**Interaction partners of E326K versus wild-type glucocerebrosidase in human HEK293 Flp-In T-REx cells**

V5-FLAG-tagged wild-type and E326K glucocerebrosidase (GBA1), a lysosomal glucosylceramide-degrading enzyme linked to Gaucher and Parkinson's disease, were induced with doxycycline in human HEK293 Flp-In T-REx cells and immunoprecipitated with anti-FLAG resin. Comparing the two pull-downs asks which partners bind the Parkinson's-risk variant differently.

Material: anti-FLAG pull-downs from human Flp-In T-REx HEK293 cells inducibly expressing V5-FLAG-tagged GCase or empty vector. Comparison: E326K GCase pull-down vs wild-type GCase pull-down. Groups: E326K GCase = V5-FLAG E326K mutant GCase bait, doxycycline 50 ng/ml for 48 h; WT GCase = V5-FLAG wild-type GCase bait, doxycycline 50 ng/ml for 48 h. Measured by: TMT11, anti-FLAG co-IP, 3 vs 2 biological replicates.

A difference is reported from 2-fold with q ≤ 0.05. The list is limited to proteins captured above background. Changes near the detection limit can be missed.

Of 2777 proteins compared, none was higher and 3 lower in “E326K GCase” than in “WT GCase”.

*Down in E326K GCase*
- GOLGA5 – Golgin subfamily A member 5 — 3.7-fold, 3/3 agree
- SUPT6H – Transcription elongation factor SPT6 — 3.7-fold, 3/3 agree
- TIMMDC1 – Complex I assembly factor TIMMDC1, mitochondrial — 2.4-fold, 3/3 agree

Three partners pass the strict test, all recovered less with the E326K enzyme: the complex I assembly factor TIMMDC1, the Golgi tether GOLGA5 and SUPT6H. Slightly less E326K bait is recovered than wild type, so a small part of any reduction may reflect bait amount rather than binding.